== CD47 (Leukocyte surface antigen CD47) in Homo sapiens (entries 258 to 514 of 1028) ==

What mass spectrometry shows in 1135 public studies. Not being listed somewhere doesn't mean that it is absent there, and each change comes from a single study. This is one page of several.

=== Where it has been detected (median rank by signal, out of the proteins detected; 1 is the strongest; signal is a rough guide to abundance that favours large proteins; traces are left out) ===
* blood outgrowth endothelial cells [rank 1800 of 8300 (1 study)]
* fibroblastic foci [rank 1000 of 2700 (1 study)]
* RCC4 cells [rank 1600 of 6300 (1 study)]
* KCNR cells [rank 1900 of 8700 (1 study)]
* colon submucosa/wall [rank 1100 of 3000 (1 study)]
* foreskin fibroblasts [rank 1400 of 5100 (2 studies, 1000 to 1800)]
* metastatic tumor [rank 910 of 2100 (1 study)]
* tumor-associated macrophages [rank 1400 of 4700 (2 studies, 820 to 1900)]
* DKFZ-BT40 cells [rank 1500 of 5600 (1 study)]
* PC-3 cells [rank 1600 of 6400 (9 studies, middle half 1200 to 1800)]
* HGEK-16 gingival keratinocytes (Homo sapiens with Aggregatibacter actinomycetemcomitans) [rank 1200 of 3300 (1 study)]
* iPSC-derived macrophages [rank 1400 of 4500 (4 studies, 1200 to 1500)]
* SK-N-BE(2) cells [rank 1600 of 6600 (2 studies, 520 to 2800)]
* LP-1 cells [rank 1800 of 8100 (1 study)]
* N/TERT-1 keratinocytes [rank 1700 of 6900 (1 study)]
* liver sinusoidal endothelial cells [rank 1700 of 6800 (1 study)]
* stem cell-derived cardiomyocyte aggregates [rank 1300 of 4000 (1 study)]
* kidney endothelial cells [rank 1900 of 8500 (1 study)]
* tumor [rank 1600 of 6200 (1 study)]
* SUM159PT cells [rank 1500 of 5600 (4 studies, 1100 to 4400)]
* neural progenitor cells [rank 1800 of 7300 (3 studies, 1300 to 1800)]
* SK-OV-3 cells [rank 1400 of 4800 (3 studies, 900 to 1900)]
* OKF6/TERT1 cells [rank 1300 of 4100 (1 study)]
* peripheral blood AML blasts [rank 1500 of 5500 (1 study)]
* ovarian tumor [rank 1800 of 7300 (3 studies, 480 to 2000)]
* kidney organoids [rank 1400 of 4200 (1 study)]
* proximal tubular epithelial cells [rank 1700 of 6400 (1 study)]
* tonsil [rank 980 of 2200 (1 study)]
* interventricular septum [rank 1600 of 5400 (1 study)]
* gastric cancer cell lines [rank 1800 of 7500 (1 study)]
* colon [rank 1400 of 4400 (5 studies, 470 to 2100)]
* intrahepatic cholangiocarcinoma cell lines [rank 1100 of 2700 (1 study)]
* breast tumor [rank 1400 of 4400 (6 studies, 770 to 2400)]
* ARPE-19 cells [rank 1700 of 6600 (2 studies, 1000 to 2400)]
* patient-derived tumoroids [rank 1700 of 6600 (1 study)]
* naive T cells [rank 1600 of 5400 (1 study)]
* brain endothelial cells [rank 2000 of 8500 (1 study)]
* pancreatic tumor epithelium [rank 1200 of 3200 (1 study)]
* lentoid bodies [rank 2000 of 8700 (1 study)]
* keratinocytes [rank 1400 of 4000 (5 studies, 780 to 2400)]
* P12-ICHIKAWA cells [rank 1300 of 3300 (1 study)]
* premotor cortex [rank 1300 of 3700 (1 study)]
* SET-2 cells [rank 1700 of 5900 (1 study)]
* primary hepatocytes [rank 1600 of 5400 (2 studies, 1300 to 1900)]
* HSC-6 cells [rank 1200 of 3200 (1 study)]
* kidney [rank 1300 of 3700 (2 studies, 1000 to 1700)]
* KARPAS-45 cells [rank 1300 of 3400 (1 study)]
* RD cells [rank 1900 of 7700 (2 studies, 1900 to 2000)]
* lung endothelial cells [rank 2000 of 8500 (1 study)]
* skeletal muscle myotubes [rank 1300 of 3600 (1 study)]
* pancreatic islets [rank 1500 of 4700 (3 studies, 1100 to 2100)]
* LS180 cells [rank 2300 of 11000 (1 study)]
* MCF10A cells [rank 1800 of 6300 (7 studies, 1100 to 3800)]
* jejunal enteroids [rank 1800 of 6700 (1 study)]
* THP-1 cells [rank 1700 of 6000 (11 studies, middle half 1300 to 2100)]
* ovarian carcinoma [rank 1500 of 4400 (1 study)]
* esophagus [rank 1500 of 4600 (4 studies, 930 to 2000)]
* memory T cells [rank 1700 of 5500 (1 study)]
* iPSC-derived skeletal muscle cells [rank 760 of 1200 (1 study)]
* exocrine pancreas [rank 1700 of 5800 (2 studies, 1700 to 1800)]
* jejunal mucosa [rank 1800 of 6400 (1 study)]
* HFF-1 cells (Homo sapiens with Human betaherpesvirus 5) [rank 1600 of 5100 (1 study)]
* lymphoma cell lines [rank 2100 of 9100 (1 study)]
* pancreas [rank 1800 of 6200 (3 studies, 1700 to 3500)]
* nasal mucosa [rank 1400 of 4000 (1 study)]
* low-density neutrophils [rank 1300 of 3200 (1 study)]
* pancreatic tumor [rank 1600 of 5100 (4 studies, 1200 to 1800)]
* nasal epithelium ALI culture (Homo sapiens with Severe acute respiratory syndrome coronavirus 2) [rank 1500 of 4300 (1 study)]
* oral squamous cell carcinoma [rank 1500 of 4600 (1 study)]
* A1847 cells [rank 1500 of 4400 (1 study)]
* NCI-H2030 cells [rank 1800 of 6200 (1 study)]
* heart [rank 1500 of 4200 (3 studies, 1000 to 1800)]
* breast cell lines [rank 1100 of 2300 (1 study)]
* skeletal muscle [rank 1300 of 3100 (8 studies, middle half 1200 to 1500)]
* THP-1 cells (Homo sapiens with Mycobacterium marinum) [rank 1300 of 3100 (1 study)]
* Mast97 cells [rank 2200 of 8700 (1 study)]
* jejunal enterocytes [rank 1800 of 6200 (1 study)]
* umbilical vein endothelial cells [rank 1700 of 5600 (4 studies, 920 to 2500)]
* amnion [rank 1100 of 2100 (1 study)]
* H460 cells [rank 1900 of 6500 (1 study)]
* hTERT-BJ-5ta fibroblasts [rank 1100 of 2300 (1 study)]
* alveoli [rank 870 of 1400 (1 study)]
* DU145 cells [rank 1800 of 6200 (2 studies, 1600 to 2100)]
* T47D cells [rank 1400 of 3800 (7 studies, 900 to 2800)]
* prostate [rank 1200 of 2500 (3 studies, 460 to 1400)]
* IGROV1 cells [rank 1700 of 5200 (1 study)]
* thyroid gland [rank 1200 of 2800 (2 studies, 980 to 1500)]
* GAMG cells [rank 2000 of 7000 (2 studies, 1900 to 2000)]
* HL-60 cells [rank 1700 of 5500 (4 studies, 850 to 3500)]
* KM12SM cells [rank 1900 of 6700 (1 study)]
* glioblastoma stem cells [rank 1200 of 2500 (1 study)]
* MAST109 cells [rank 2200 of 8700 (1 study)]
* HUVEC [rank 1900 of 6500 (5 studies, 730 to 3600)]
* myoblasts (Homo sapiens with Zika virus) [rank 1400 of 3300 (1 study)]
* uterine fluid [rank 1200 of 2400 (1 study)]
* HEL92.1.7 cells [rank 1800 of 5800 (1 study)]
* nasal epithelium ALI culture [rank 1600 of 4300 (1 study)]
* SH-SY5Y cells [rank 2100 of 7500 (11 studies, middle half 1500 to 4100)]
* skin fibroblasts [rank 1600 of 4300 (8 studies, middle half 1200 to 1700)]
* transplanted colon organoids [rank 1600 of 4700 (1 study)]
* dermal microvascular endothelial cells [rank 2000 of 6700 (2 studies, 1500 to 2400)]
* hTERT RPE-1 cells [rank 2000 of 7100 (3 studies, 1900 to 2900)]
* hematopoietic stem cells [rank 1400 of 3500 (1 study)]
* BT-20 cells [rank 1900 of 6000 (2 studies, 1100 to 2700)]
* CD34+ bone marrow cells [rank 1600 of 4100 (1 study)]
* HFF-1 cells [rank 1800 of 5400 (3 studies, 1100 to 1900)]
* SupT1 cells [rank 1200 of 2300 (1 study)]
* colorectal adenoma [rank 1800 of 5200 (2 studies, 1700 to 1900)]
* ileum [rank 1500 of 3500 (1 study)]
* small airway [rank 1300 of 2600 (1 study)]
* Hs 766T cells [rank 1200 of 2400 (2 studies, 980 to 1400)]
* bone marrow mesenchymal progenitor cells [rank 1500 of 3500 (1 study)]
* MDA-MB-231 cells [rank 1700 of 4900 (26 studies, middle half 1500 to 2100)]
* testis [rank 1900 of 5700 (1 study)]
* Caki-1 cells [rank 1200 of 2200 (1 study)]
* medulloblastoma tumor [rank 2300 of 8300 (1 study)]
* umbilical cord blood [rank 1200 of 2200 (1 study)]
* OE19 cells [rank 1400 of 3200 (1 study)]
* prostate tumor orthograft (Homo sapiens with Mus musculus) [rank 1400 of 3000 (1 study)]
* neuroblastoma cells [rank 1500 of 3800 (1 study)]
* cerebral organoids [rank 1800 of 5400 (7 studies, 1400 to 2300)]
* iPSC-derived cortical neurons [rank 1900 of 5500 (2 studies, 720 to 3000)]
* 1321N1 cells [rank 2600 of 11000 (1 study)]
* A2780 cells [rank 2200 of 7300 (3 studies, 2000 to 3100)]
* T24 cells [rank 2200 of 7700 (2 studies, 2200 to 2300)]
* lymph node perfusate [rank 980 of 1500 (1 study)]
* glioblastoma tumor [rank 1400 of 3100 (1 study)]
* HSB-2 cells [rank 1500 of 3300 (1 study)]
* U-937 cells [rank 1800 of 4900 (7 studies, 280 to 2800)]
* HCT-15 cells [rank 2000 of 5900 (2 studies, 1600 to 2400)]
* lung airway cells [rank 990 of 1500 (1 study)]
* H4 neuroglioma cells [rank 1500 of 3500 (1 study)]
* WM239A cells [rank 2200 of 7200 (1 study)]
* telencephalic organoids [rank 2000 of 5900 (1 study)]
* Hs 578T cells [rank 2000 of 5800 (1 study)]
* OECM-1 cells [rank 2100 of 6700 (1 study)]
* KM12 cells [rank 1700 of 4300 (1 study)]
* MKL-1 cells (Homo sapiens with Merkel cell polyomavirus) [rank 1600 of 3900 (1 study)]
* MDA-MB-435 cells [rank 1200 of 2000 (1 study)]
* pancreatic cancer cells [rank 1600 of 4000 (1 study)]
* SeAx cells [rank 1500 of 3500 (1 study)]
* pancreatic stellate cells [rank 1700 of 4200 (1 study)]
* HaCaT cells [rank 2100 of 6600 (5 studies, 1200 to 4300)]
* OCI cells [rank 1400 of 2900 (1 study)]
* HEK293A cells [rank 1700 of 4400 (1 study)]
* HT-1080 cells [rank 1800 of 5000 (5 studies, 860 to 2900)]
* mobilized peripheral blood CD34+ cells [rank 2400 of 8300 (1 study)]
* SNU-387 cells [rank 2100 of 6300 (2 studies, 1400 to 2800)]
* cervical squamous cell carcinoma cells [rank 2100 of 6300 (1 study)]
* EBC-1 cells [rank 1800 of 5000 (2 studies, 1700 to 2000)]
* liver [rank 1800 of 4800 (15 studies, middle half 1500 to 2200)]
* Merkel cell carcinoma xenograft tumor (Homo sapiens with Mus musculus) [rank 2700 of 11000 (1 study)]
* aortic endothelial cells [rank 2100 of 6100 (2 studies, 2000 to 2100)]
* cytotrophoblast progenitor cells [rank 1400 of 2900 (1 study)]
* 293T cells (Homo sapiens with Severe acute respiratory syndrome coronavirus 2) [rank 2300 of 7600 (1 study)]
* Mono-Mac-6 cells [rank 2100 of 6000 (1 study)]
* K562 cells [rank 2100 of 6200 (19 studies, middle half 1800 to 2600)]
* adrenal gland [rank 1600 of 3600 (1 study)]
* dermal lymphatic endothelial cells [rank 1800 of 4600 (1 study)]
* midbrain organoids [rank 1800 of 4400 (2 studies, 1300 to 2300)]
* PLB-985 cells [rank 2100 of 5900 (1 study)]
* HSMM-C3 cells [rank 1700 of 4100 (1 study)]
* PEO1 cells [rank 2100 of 6300 (1 study)]
* placental villi (Homo sapiens with Zika virus) [rank 1500 of 3200 (1 study)]
* KM12C cells [rank 2200 of 6800 (1 study)]
* SD-1 cells [rank 2000 of 5700 (1 study)]
* left atrial appendage [rank 1300 of 2200 (1 study)]
* HEK293 cells [rank 2300 of 7000 (28 studies, middle half 1700 to 2900)]
* VCaP cells [rank 2200 of 6300 (2 studies, 1400 to 3000)]
* myoblasts [rank 1600 of 3400 (1 study)]
* cardiac microtissue [rank 1600 of 3300 (1 study)]
* Burkitt lymphoma tumor [rank 1900 of 4900 (1 study)]
* tumor pericytes [rank 2100 of 5600 (1 study)]
* aortic smooth muscle cells [rank 2000 of 5300 (1 study)]
* 293T cells [rank 2000 of 5400 (2 studies, 1800 to 2200)]
* brain microvascular endothelial cells [rank 1900 of 4900 (5 studies, 1500 to 2400)]
* sonicate fluid [rank 1500 of 2700 (1 study)]
* HK-2 cells (Homo sapiens with Severe acute respiratory syndrome coronavirus 2) [rank 1800 of 4300 (1 study)]
* HMEC-1 cells [rank 1600 of 3300 (1 study)]
* iPSC-derived neural cells [rank 2600 of 8300 (1 study)]
* A375 cells [rank 2200 of 6200 (10 studies, middle half 1900 to 2700)]
* ME-1 cells [rank 2100 of 5800 (1 study)]
* diffuse intrinsic pontine glioma cells [rank 1800 of 4100 (1 study)]
* A549 cells (Homo sapiens with Severe acute respiratory syndrome coronavirus 2) [rank 2200 of 6000 (2 studies, 2000 to 2400)]
* placental villi [rank 1600 of 3200 (1 study)]
* THP-1 macrophages [rank 2100 of 5500 (6 studies, 830 to 3700)]
* U-87 MG cells [rank 2000 of 5200 (4 studies, 1200 to 3000)]
* LNCaP cells [rank 2200 of 6000 (5 studies, 1100 to 5800)]
* RPE1 cells [rank 2100 of 5100 (2 studies, 1700 to 2400)]
* 22Rv1 cells [rank 2300 of 6300 (4 studies, 1700 to 2700)]
* peripheral blood leukocytes [rank 1800 of 4100 (1 study)]
* pleura [rank 2200 of 5500 (1 study)]
* SUIT-2 cells [rank 1300 of 2100 (1 study)]
* cultured cancer cells [rank 2700 of 8300 (1 study)]
* KG-1 cells [rank 2300 of 6000 (1 study)]
* HPB-ALL cells [rank 1700 of 3200 (1 study)]
* KG-1a cells [rank 2300 of 6000 (1 study)]
* U251 cells [rank 2400 of 6600 (2 studies, 1100 to 3800)]
* HFFF2 cells (Homo sapiens with Human betaherpesvirus 5) [rank 2500 of 6800 (1 study)]
* cholangiocytes [rank 2600 of 7500 (1 study)]
* OMM2.3 cells [rank 1700 of 3300 (1 study)]
* EGI-1 cells [rank 2300 of 5800 (1 study)]
* intracellular in epithelial cells (Pseudomonas aeruginosa with Homo sapiens) [rank 2000 of 4200 (1 study)]
* JeKo-1 cells [rank 2200 of 5500 (1 study)]
* hepatocyte-like cells [rank 1700 of 3300 (1 study)]
* liver spheroids [rank 2300 of 5900 (1 study)]
* pancreatic stroma [rank 2200 of 5300 (1 study)]
* U2OS cells [rank 2500 of 6700 (11 studies, middle half 2100 to 4100)]
* cortical organoids [rank 2100 of 4900 (3 studies, 460 to 2800)]
* kidney tubular epithelial cells [rank 3000 of 9200 (1 study)]
* pancreatic neuroendocrine neoplasm [rank 2600 of 7000 (1 study)]
* Caco-2 cells [rank 2600 of 7100 (2 studies, 2400 to 2800)]
* HepaRG cells [rank 1500 of 2400 (1 study)]
* melanoma tumor [rank 1600 of 2700 (1 study)]
* Huh7 cells [rank 2600 of 7300 (10 studies, middle half 1800 to 3800)]
* BJ-5ta cells [rank 2500 of 6400 (1 study)]
* HUVEC-CS cells [rank 2400 of 5900 (1 study)]
* cartilage chondrocytes [rank 1700 of 3100 (1 study)]
* left ventricle myocardium [rank 1600 of 2700 (1 study)]
* cortical neurons [rank 1400 of 2200 (1 study)]
* DLD-1 cells [rank 2300 of 5600 (6 studies, 1900 to 3000)]
* Ishikawa cells [rank 2300 of 5400 (2 studies, 1600 to 3000)]
* A549 cells [rank 2600 of 7100 (20 studies, middle half 1500 to 3400)]
* HEK293 Flp-In cells [rank 2900 of 8400 (1 study)]
* NB4 cells [rank 2400 of 6000 (1 study)]
* trophectoderm stem cells [rank 1700 of 3000 (1 study)]
* choroid plexus organoids [rank 2500 of 6300 (1 study)]
* HEK293T cells [rank 2400 of 5800 (25 studies, middle half 1900 to 3100)]
* BeWo b30 cells [rank 2000 of 4000 (1 study)]
* SK-HEP-1 cells [rank 1900 of 3600 (1 study)]
* right atrium [rank 2300 of 5300 (1 study)]
* bile duct [rank 2200 of 4600 (1 study)]
* OCI-AML3 cells [rank 2100 of 4200 (2 studies, 1800 to 2300)]
* HAP1 cells [rank 2700 of 7100 (10 studies, middle half 1900 to 3100)]
* craniopharyngioma [rank 1900 of 3600 (1 study)]
* SW1990 cells [rank 2700 of 7000 (1 study)]
* enteroids [rank 2600 of 6300 (1 study)]
* Flp-In 293 cells [rank 2800 of 7700 (1 study)]
* ML-2 cells [rank 2500 of 5800 (1 study)]
* LNCaP AI cells [rank 2700 of 6700 (1 study)]
* myocardium [rank 1800 of 2800 (1 study)]
* tear fluid [rank 1800 of 3000 (3 studies, 860 to 2100)]
* exocrine pancreas parenchyma [rank 2500 of 5900 (1 study)]
* ABC-1 cells [rank 1900 of 3300 (1 study)]
* Caco-2 cells (Homo sapiens with Severe acute respiratory syndrome coronavirus 2) [rank 2800 of 7400 (1 study)]
* osteosarcoma cells [rank 2800 of 7100 (1 study)]
* 451Lu cells [rank 2100 of 4000 (1 study)]
* SK-BR-3 cells [rank 2500 of 5700 (2 studies, 1800 to 3200)]
* Kasumi-1 cells [rank 2200 of 4500 (1 study)]
* SK-MEL-28 cells [rank 3500 of 11000 (1 study)]
* mitral valve [rank 1800 of 3000 (1 study)]
* left atrium [rank 2400 of 5300 (1 study)]
* HFFF-TERT fibroblasts (Homo sapiens with Vaccinia virus) [rank 2800 of 6900 (2 studies, 1300 to 4300)]
* cardiac organoids [rank 2700 of 6600 (1 study)]
* bone marrow mesenchymal stem cells [rank 2500 of 5500 (2 studies, 2100 to 2900)]
* fibroblasts (Homo sapiens with Human betaherpesvirus 5) [rank 2800 of 6900 (1 study)]
* low-grade serous ovarian cancer cells [rank 2000 of 3400 (1 study)]